Title: Pseudomonas aeruginosa ER-bound oxygenase mpaB/mpaB'/Rubber oxygenase catalytic domain-containing protein (PA4734) [Q9HV65]

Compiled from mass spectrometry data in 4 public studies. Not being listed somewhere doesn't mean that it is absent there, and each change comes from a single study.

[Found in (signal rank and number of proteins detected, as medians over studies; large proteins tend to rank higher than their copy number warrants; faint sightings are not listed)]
- cultured cells; no. 1900 of 3500 (2 studies, 1000 to 2700)
- cultured cells (Pseudomonas aeruginosa with Pseudomonas phage WCHPA-P1); no. 2300 of 3400 (1 study)

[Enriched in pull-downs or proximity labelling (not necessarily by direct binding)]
- heme probe IW02 vs DMSO, in probe-labelled, biotin-enriched proteins from Pseudomonas aeruginosa PAO1 cells: 2.3x (n=4)
- heme probe IW28 vs DMSO, in probe-labelled, biotin-enriched proteins from Pseudomonas aeruginosa PAO1 cells: 2.6x (n=4)